== PF3D7_0109000 (Photosensitized INA-labeled protein PHIL1) in Plasmodium falciparum [Q8I253] ==

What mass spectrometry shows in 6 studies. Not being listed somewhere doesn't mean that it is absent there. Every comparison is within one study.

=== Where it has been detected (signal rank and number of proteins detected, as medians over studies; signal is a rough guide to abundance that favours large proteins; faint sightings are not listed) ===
- gametocytes | no. 420 of 4300 (1 study)
- cultured cells (Plasmodium falciparum with Homo sapiens) | no. 480 of 2500 (1 study)
- stage V gametocytes | no. 770 of 2300 (1 study)
- cultured cells | no. 1300 of 3800 (2 studies, 840 to 1800)

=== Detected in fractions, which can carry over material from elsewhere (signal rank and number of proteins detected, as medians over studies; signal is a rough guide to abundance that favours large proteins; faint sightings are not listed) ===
- gametocytes, 25-35% sucrose fraction | no. 110 of 1600 (1 study)

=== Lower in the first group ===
- GID2 knockout vs wild type [Plasmodium falciparum parasites in cultured human red blood cells, whole cell lysate]: 2.8-fold (n=5)
- GD1 knockout vs wild type, day 3 [Plasmodium falciparum gametocytes in cultured human red blood cells]: 2.3-fold (n=5)
- GD1 knockout vs wild type, day 5 [Plasmodium falciparum gametocytes in cultured human red blood cells]: 3.4-fold (n=5)

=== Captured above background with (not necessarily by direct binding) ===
- PhIL1-BirA-GFP with biotin vs wild-type 3D7 with biotin [streptavidin pull-downs from Plasmodium falciparum PfPhIL1-BirA-GFP blood-stage parasites vs streptavidin pull-downs from Plasmodium falciparum 3D7 blood-stage parasites]: 26-fold (n=2)
- PhIL1-BirA-GFP with biotin vs wild-type 3D7 with biotin [streptavidin pull-downs from Plasmodium falciparum PfPhIL1-BirA-GFP blood-stage parasites, biotinylated peptide eluate vs streptavidin pull-downs from Plasmodium falciparum 3D7 blood-stage parasites, biotinylated peptide eluate]: 20-fold (n=2)